## TG 51:7

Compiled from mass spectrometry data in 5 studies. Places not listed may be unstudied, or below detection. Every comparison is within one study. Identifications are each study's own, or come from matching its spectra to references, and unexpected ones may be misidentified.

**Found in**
  liver (Mus musculus) [3 studies]
  skeletal muscle (Danio rerio) [1 study]
  skeletal muscle (Mus musculus) [1 study]
  inguinal adipose tissue (Mus musculus) [1 study]
  perigonadal adipose tissue (Mus musculus) [1 study]

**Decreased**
  aged (112 weeks) vs young (8 weeks) — liver of male C57BL/6J mice — 3.1-fold (n=5)